# Proteome of a crude microsomal membrane fraction from human HEK 293F cells [1-195 of 3516]

HEK 293F suspension cells were lysed mechanically in isotonic sucrose buffer. After the lysate was cleared at low speed, vesicles were pelleted at 10,000 g. This material supplied the ER-derived vesicles carrying membrane-bound ribosomes and translocons (SEC61, TRAP, oligosaccharyltransferase) that were imaged by cryo-electron tomography.

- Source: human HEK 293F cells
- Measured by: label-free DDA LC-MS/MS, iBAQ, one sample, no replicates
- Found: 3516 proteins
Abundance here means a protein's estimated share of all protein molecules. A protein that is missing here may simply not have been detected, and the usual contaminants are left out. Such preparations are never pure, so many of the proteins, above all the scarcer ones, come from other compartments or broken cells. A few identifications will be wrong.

Rank,Gene,Protein name,Amount (%),Known location
1,ACTG1,"Actin, cytoplasmic 2",4,cytoplasm and cytoskeleton
2,HSPD1,"60 kDa heat shock protein, mitochondrial",2.4,mitochondrion
3,HSPE1,"10 kDa heat shock protein, mitochondrial",1.9,mitochondrion
4,H2BC26/H2BC21/H2BC3/…,Histone H2B type 3-B,1.9,nucleus and chromosome
5,HSPA1B/HSPA1A,Heat shock 70 kDa protein 1B,1.7,cytoplasm and cytoskeleton
6,H3-3A/H3C1/H3-5/…,Histone H3.3,1.3,nucleus and chromosome
7,EEF1A1/EEF1A1P5,Elongation factor 1-alpha 1,1.1,cytoplasm and nucleus
8,H2AZ2/H2AZ1,Histone H2A.V,1,nucleus and chromosome
9,HSP90B1,Endoplasmin,1,endoplasmic reticulum and sarcoplasmic reticulum lumen
10,HSPA5,Endoplasmic reticulum chaperone BiP,0.75,endoplasmic reticulum and melanosome
11,SSBP1,"Single-stranded DNA-binding protein, mitochondrial",0.73,mitochondrion
12,C1QBP,"Complement component 1 Q subcomponent-binding protein, mitochondrial",0.72,mitochondrion and nucleus
13,H1-2,Histone H1.2,0.72,nucleus and chromosome
14,PPIB,Peptidyl-prolyl cis-trans isomerase B,0.69,virion and endoplasmic reticulum
15,SLC25A6,ADP/ATP translocase 3,0.67,mitochondrion and membrane
16,ATP5F1A,"ATP synthase F(1) complex subunit alpha, mitochondrial",0.66,mitochondrion and cell membrane
17,H2AC20/H2AC18,Histone H2A type 2-C,0.66,nucleus and chromosome
18,PHB1,Prohibitin 1,0.64,mitochondrion and nucleus
19,ATP5F1B,"ATP synthase F(1) complex subunit beta, mitochondrial",0.64,mitochondrion
20,CALR,Calreticulin,0.62,endoplasmic reticulum and cytoplasm
21,PPIA,Peptidyl-prolyl cis-trans isomerase A,0.59,cytoplasm and secreted
22,VDAC1,Non-selective voltage-gated ion channel VDAC1,0.58,mitochondrion and cell membrane
23,PHB2,Prohibitin-2,0.58,mitochondrion and cytoplasm
24,PDIA6,Protein disulfide-isomerase A6,0.57,endoplasmic reticulum and cell membrane
25,H4C1,Histone H4,0.57,nucleus and chromosome
26,HSPA9,"Stress-70 protein, mitochondrial",0.55,mitochondrion and nucleus
27,PDIA4,Protein disulfide-isomerase A4,0.52,endoplasmic reticulum and melanosome
28,RPS14,Small ribosomal subunit protein uS11,0.51,cytoplasm and nucleus
29,MDH2,"Malate dehydrogenase, mitochondrial",0.48,mitochondrion
30,RPL22,Large ribosomal subunit protein eL22,0.45,cytoplasm
31,P4HB,Protein disulfide-isomerase,0.45,endoplasmic reticulum and melanosome
32,PDIA3,Protein disulfide-isomerase A3,0.43,endoplasmic reticulum and melanosome
33,RPL7A,Large ribosomal subunit protein eL8,0.43,cytoplasm
34,PRKCSH,Glucosidase 2 subunit beta,0.43,endoplasmic reticulum
35,RPS9,Small ribosomal subunit protein uS4,0.42,cytoplasm and nucleus
36,RPS8,Small ribosomal subunit protein eS8,0.4,cytoplasm and membrane
37,RPS25,Small ribosomal subunit protein eS25,0.4,cytoplasm
38,RAB7A,Ras-related protein Rab-7a,0.39,cytoplasmic vesicle and phagosome membrane
39,CANX,Calnexin,0.38,endoplasmic reticulum and mitochondrion
40,RPS28,Small ribosomal subunit protein eS28,0.38,cytoplasm and cytosol
41,EEF1G,Elongation factor 1-gamma,0.37,
42,VIM,Vimentin,0.37,cytoplasm and cytoskeleton
43,ETFB,Electron transfer flavoprotein subunit beta,0.36,mitochondrion
44,RPL23A,Large ribosomal subunit protein uL23,0.36,cytoplasm and nucleus
45,VDAC2,Non-selective voltage-gated ion channel VDAC2,0.35,mitochondrion and membrane
46,RPL18,Large ribosomal subunit protein eL18,0.35,cytoplasm and cytosol
47,RPL13,Large ribosomal subunit protein eL13,0.34,cytoplasm
48,MT-CO2,Cytochrome c oxidase subunit 2,0.33,mitochondrion
49,RPLP0/RPLP0P6,Large ribosomal subunit protein uL10,0.32,nucleus and cytoplasm
50,PRDX3,"Thioredoxin-dependent peroxide reductase, mitochondrial",0.31,mitochondrion and cytoplasm
51,RPL31,Large ribosomal subunit protein eL31,0.31,cytoplasm
52,GOT2,"Aspartate aminotransferase, mitochondrial",0.3,mitochondrion and cell membrane
53,RPL7,Large ribosomal subunit protein uL30,0.3,cytoplasm
54,RPS4X/RPS4Y2,"Small ribosomal subunit protein eS4, X isoform",0.3,cytoplasm and nucleus
55,SUMO2/SUMO4/SUMO3,Small ubiquitin-related modifier 2,0.3,nucleus and pml body
56,CD63,CD63 antigen,0.29,cell membrane and lysosome
57,RPL6,Large ribosomal subunit protein eL6,0.29,cytoplasm and cytosol
58,PRDX1,Peroxiredoxin-1,0.28,cytoplasm and melanosome
59,RPS3,Small ribosomal subunit protein uS3,0.28,cytoplasm and nucleus
60,RPL26/RPL26L1,Large ribosomal subunit protein uL24,0.28,cytoplasm
61,ENO1,Alpha-enolase,0.28,cytoplasm and cell membrane
62,RPL19,Large ribosomal subunit protein eL19,0.27,cytoplasm
63,RPLP2,Large ribosomal subunit protein P2,0.27,
64,RPS18,Small ribosomal subunit protein uS13,0.27,cytoplasm
65,RPSA,Small ribosomal subunit protein uS2,0.26,cell membrane and cytoplasm
66,RPS6,Small ribosomal subunit protein eS6,0.26,cytoplasm and nucleus
67,RPS15A,Small ribosomal subunit protein uS8,0.26,cytoplasm and nucleus
68,TUFM,"Elongation factor Tu, mitochondrial",0.25,mitochondrion
69,RPS7,Small ribosomal subunit protein eS7,0.25,cytoplasm and cytoskeleton
70,UBC,Polyubiquitin-C,0.25,cytoplasm and nucleus
71,RPL4,Large ribosomal subunit protein uL4,0.24,cytoplasm
72,RPS11,Small ribosomal subunit protein uS17,0.24,cytoplasm and nucleus
73,PRDX4,Peroxiredoxin-4,0.24,cytoplasm and endoplasmic reticulum
74,ETFA,"Electron transfer flavoprotein subunit alpha, mitochondrial",0.24,mitochondrion
75,HSP90AA1,Heat shock protein HSP 90-alpha,0.24,nucleus and cytoplasm
76,RAB1A,Ras-related protein Rab-1A,0.23,Golgi and endoplasmic reticulum
77,RPS21,Small ribosomal subunit protein eS21,0.23,cytoplasm and cytosol
78,RPL11,Large ribosomal subunit protein uL5,0.22,nucleus and nucleolus
79,CFL1,Cofilin-1,0.22,nucleus and cytoplasm
80,LRRC59,Leucine-rich repeat-containing protein 59,0.22,microsome membrane and endoplasmic reticulum
81,RPS27,Small ribosomal subunit protein eS27,0.22,cytoplasm and nucleus
82,RPL13A,Large ribosomal subunit protein uL13,0.22,cytoplasm
83,RPL27,Large ribosomal subunit protein eL27,0.22,cytoplasm and cytosol
84,RPL35,Large ribosomal subunit protein uL29,0.22,cytoplasm
85,HNRNPA2B1,Heterogeneous nuclear ribonucleoproteins A2/B1,0.22,nucleus and nucleoplasm
86,CALU,Calumenin,0.22,endoplasmic reticulum and Golgi
87,RPL29,Large ribosomal subunit protein eL29,0.21,cytoplasm
88,TUBA1B/TUBA4A,Tubulin alpha-1B chain,0.21,cytoplasm and cytoskeleton
89,RPL36,Large ribosomal subunit protein eL36,0.21,cytoplasm and cytosol
90,SFXN1,Sideroflexin-1,0.21,mitochondrion
91,RPS13,Small ribosomal subunit protein uS15,0.21,cytoplasm and nucleus
92,RPS12,Small ribosomal subunit protein eS12,0.21,cytoplasm and nucleus
93,CS,"Citrate synthase, mitochondrial",0.2,mitochondrion
94,COX4I1,"Cytochrome c oxidase subunit 4 isoform 1, mitochondrial",0.2,mitochondrion
95,SLC25A5,ADP/ATP translocase 2,0.2,mitochondrion and membrane
96,SLC25A3,Solute carrier family 25 member 3,0.2,mitochondrion
97,RPL28,Large ribosomal subunit protein eL28,0.2,cytoplasm
98,RPL27A,Large ribosomal subunit protein uL15,0.2,cytoplasm
99,RPL21,Large ribosomal subunit protein eL21,0.2,cytoplasm and cytosol
100,RPL5,Large ribosomal subunit protein uL18,0.2,cytoplasm and nucleus
101,RPL24,Large ribosomal subunit protein eL24,0.2,cytoplasm
102,RPS16,Small ribosomal subunit protein uS9,0.2,cytoplasm and nucleus
103,GANAB,Neutral alpha-glucosidase AB,0.19,endoplasmic reticulum and Golgi
104,RPL23,Large ribosomal subunit protein uL14,0.19,cytoplasm
105,TUBB4B,Tubulin beta-4B chain,0.19,cytoplasm and cytoskeleton
106,CYB5R3,NADH-cytochrome b5 reductase 3,0.19,endoplasmic reticulum and mitochondrion
107,SUB1,Activated RNA polymerase II transcriptional coactivator p15,0.19,nucleus
108,LDHB,L-lactate dehydrogenase B chain,0.19,cytoplasm and mitochondrion
109,RPN2,Dolichyl-diphosphooligosaccharide--protein glycosyltransferase subunit 2,0.19,endoplasmic reticulum
110,RPS3A,Small ribosomal subunit protein eS1,0.19,cytoplasm and nucleus
111,SERPINH1,Serpin H1,0.19,endoplasmic reticulum
112,SEC61B,Protein transport protein Sec61 subunit beta,0.18,endoplasmic reticulum
113,RPL9,Large ribosomal subunit protein uL6,0.18,cytoplasm
114,RPN1,Dolichyl-diphosphooligosaccharide--protein glycosyltransferase subunit 1,0.18,endoplasmic reticulum and melanosome
115,MSN,Moesin,0.18,cell membrane and cytoplasm
116,RAN,GTP-binding nuclear protein Ran,0.18,nucleus and cytoplasm
117,RACK1,Small ribosomal subunit protein RACK1,0.17,cell membrane and cytoplasm
118,ATP5F1C,"ATP synthase F(1) complex subunit gamma, mitochondrial",0.17,mitochondrion
119,FAU,Ubiquitin-like FUBI-ribosomal protein eS30 fusion protein,0.17,cytoplasm and nucleus
120,NCL,Nucleolin,0.17,nucleus and nucleolus
121,GAPDH,Glyceraldehyde-3-phosphate dehydrogenase,0.17,cytoplasm and cytosol
122,RAB6B,Ras-related protein Rab-6B,0.17,Golgi and endoplasmic reticulum
123,RPS24,Small ribosomal subunit protein eS24,0.17,cytoplasm and nucleus
124,EIF4A1,Eukaryotic initiation factor 4A-I,0.17,cytoplasm and perinuclear region
125,RPL8,Large ribosomal subunit protein uL2,0.17,cytoplasm
126,HSD17B4,Peroxisomal multifunctional enzyme type 2,0.17,peroxisome
127,RCN1,Reticulocalbin-1,0.16,endoplasmic reticulum
128,RPL35A,Large ribosomal subunit protein eL33,0.16,cytoplasm
129,RPL12,Large ribosomal subunit protein uL11,0.16,cytoplasm
130,OAT,"Ornithine aminotransferase, mitochondrial",0.16,mitochondrion
131,RPL15,Large ribosomal subunit protein eL15,0.16,cytoplasm
132,RPS26/RPS26P11,Small ribosomal subunit protein eS26,0.16,cytoplasm and cytosol
133,RPS2,Small ribosomal subunit protein uS5,0.16,cytoplasm and nucleus
134,TRAP1,"Heat shock protein 75 kDa, mitochondrial",0.16,mitochondrion
135,PFN1,Profilin-1,0.16,cytoplasm and cytoskeleton
136,PLS3,Plastin-3,0.16,cytoplasm
137,HSPA6,Heat shock 70 kDa protein 6,0.16,
138,RAB5C,Ras-related protein Rab-5C,0.16,cell membrane and early endosome membrane
139,CALM3/CALM2/CALM1,Calmodulin-3,0.15,cytoplasm and cytoskeleton
140,RPL3,Large ribosomal subunit protein uL3,0.15,nucleus and nucleolus
141,RAP1A,Ras-related protein Rap-1A,0.15,cell membrane and cytoplasm
142,YWHAE,14-3-3 protein epsilon,0.15,nucleus and cytoplasm
143,ACTC1/ACTG2/ACTA2,"Actin, alpha cardiac muscle 1",0.15,cytoplasm and cytoskeleton
144,CTSD,Cathepsin D,0.15,lysosome and melanosome
145,HNRNPA1/HNRNPA1L2,Heterogeneous nuclear ribonucleoprotein A1,0.15,nucleus and cytoplasm
146,ERP29,Endoplasmic reticulum resident protein 29,0.14,endoplasmic reticulum and melanosome
147,ATP5F1D,"ATP synthase F(1) complex subunit delta, mitochondrial",0.14,mitochondrion
148,RPL14,Large ribosomal subunit protein eL14,0.14,cytoplasm
149,GNB2/GNB4,Guanine nucleotide-binding protein G(I)/G(S)/G(T) subunit beta-2,0.14,cytoplasm and perinuclear region
150,ATP1A1,Sodium/potassium-transporting ATPase subunit alpha-1,0.14,cell membrane and basolateral cell membrane
151,CYCS,Cytochrome c,0.14,mitochondrion
152,RPS19,Small ribosomal subunit protein eS19,0.14,cytoplasm and nucleus
153,RPL10A,Large ribosomal subunit protein uL1,0.14,cytoplasm
154,HACD3,Very-long-chain (3R)-3-hydroxyacyl-CoA dehydratase 3,0.14,endoplasmic reticulum
155,DLD,"Dihydrolipoyl dehydrogenase, mitochondrial",0.14,mitochondrion and nucleus
156,YBX3,Y-box-binding protein 3,0.14,cytoplasm and nucleus
157,TMED10,Transmembrane emp24 domain-containing protein 10,0.14,endoplasmic reticulum and Golgi
158,SHMT2,"Serine hydroxymethyltransferase, mitochondrial",0.14,mitochondrion and cytoplasm
159,ATP2A2,Sarcoplasmic/endoplasmic reticulum calcium ATPase 2,0.14,endoplasmic reticulum and sarcoplasmic reticulum membrane
160,TOMM40,Mitochondrial import receptor subunit TOM40 homolog,0.14,mitochondrion
161,NACA,Nascent polypeptide-associated complex subunit alpha,0.13,cytoplasm and nucleus
162,RAB11B,Ras-related protein Rab-11B,0.13,recycling endosome membrane and cytoplasmic vesicle
163,MESD,LRP chaperone MESD,0.13,endoplasmic reticulum
164,ACOT13,Acyl-coenzyme A thioesterase 13,0.13,cytoplasm and cytosol
165,HSD17B10,3-hydroxyacyl-CoA dehydrogenase type-2,0.13,mitochondrion
166,ATP5IF1,"ATPase inhibitor, mitochondrial",0.13,mitochondrion
167,HSPA8,Heat shock cognate 71 kDa protein,0.13,cytoplasm and melanosome
168,HNRNPD,Heterogeneous nuclear ribonucleoprotein D0,0.13,nucleus and cytoplasm
169,EEF2,Elongation factor 2,0.13,cytoplasm and nucleus
170,SEC61A1,Protein transport protein Sec61 subunit alpha isoform 1,0.13,endoplasmic reticulum
171,CKAP4,Cytoskeleton-associated protein 4,0.13,endoplasmic reticulum and cell membrane
172,UQCRC2,"Cytochrome b-c1 complex subunit 2, mitochondrial",0.12,mitochondrion
173,COX5A,"Cytochrome c oxidase subunit 5A, mitochondrial",0.12,mitochondrion
174,AK2,"Adenylate kinase 2, mitochondrial",0.12,mitochondrion
175,RCN2,Reticulocalbin-2,0.12,endoplasmic reticulum
176,TMX1,Thioredoxin-related transmembrane protein 1,0.12,endoplasmic reticulum and mitochondrion
177,RPS20,Small ribosomal subunit protein uS10,0.12,cytoplasm
178,LRPPRC,"Leucine-rich PPR motif-containing protein, mitochondrial",0.12,mitochondrion and nucleus
179,ARF1/ARF3,ADP-ribosylation factor 1,0.12,Golgi and synapse
180,ACAT1,"Acetyl-CoA acetyltransferase, mitochondrial",0.12,mitochondrion
181,SCP2,Sterol carrier protein 2,0.12,peroxisome and cytoplasm
182,BANF1,Barrier-to-autointegration factor,0.12,nucleus and chromosome
183,HMGB2,High mobility group protein B2,0.12,nucleus and chromosome
184,TXNDC5,Thioredoxin domain-containing protein 5,0.12,endoplasmic reticulum
185,MYDGF,Myeloid-derived growth factor,0.12,secreted and endoplasmic reticulum
186,ANXA2/ANXA2P2,Annexin A2,0.12,secreted and extracellular space
187,SLC1A5,Neutral amino acid transporter B(0),0.12,cell membrane and melanosome
188,TPT1,Translationally-controlled tumor protein,0.11,cytoplasm
189,YBX1,Y-box-binding protein 1,0.11,cytoplasm and nucleus
190,RPL10,Ribosomal protein L10,0.11,
191,VAPA,Vesicle-associated membrane protein-associated protein A,0.11,endoplasmic reticulum and cell membrane
192,PDHB,"Pyruvate dehydrogenase E1 component subunit beta, mitochondrial",0.11,mitochondrion
193,ECH1,"Delta(3,5)-Delta(2,4)-dienoyl-CoA isomerase, mitochondrial",0.11,mitochondrion and peroxisome
194,SETD7,,0.11,
195,FKBP10,Peptidyl-prolyl cis-trans isomerase FKBP10,0.11,endoplasmic reticulum

ER lumenal chaperones and folding enzymes are well represented (HSP90B1, HSPA5, CALR, CANX, PPIB and several protein disulfide isomerases), together with ribosomal proteins from membrane-bound ribosomes. The fraction is crude, however. Mitochondrial proteins (HSPD1, HSPE1, ATP synthase subunits, VDAC1/2, prohibitins) and histones are among the most abundant, because mitochondria and nuclear material co-sediment at 10,000 g.